## TGGT1_313670 adaptin n terminal region domain-containing protein in Toxoplasma gondii [S7UTL3]

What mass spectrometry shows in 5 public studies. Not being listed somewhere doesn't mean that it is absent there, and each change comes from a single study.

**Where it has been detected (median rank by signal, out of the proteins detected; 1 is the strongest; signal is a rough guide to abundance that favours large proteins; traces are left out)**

• tachyzoites — rank 770 of 4400 (3 studies, 710 to 940)
• cultured cells — rank 790 of 2600 (1 study)

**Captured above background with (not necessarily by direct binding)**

• TgTEP-TurboID vs wild type, 30 min biotin — streptavidin pull-downs of biotinylated proteins from Toxoplasma gondii RH tachyzoites — 8.5x (n=3)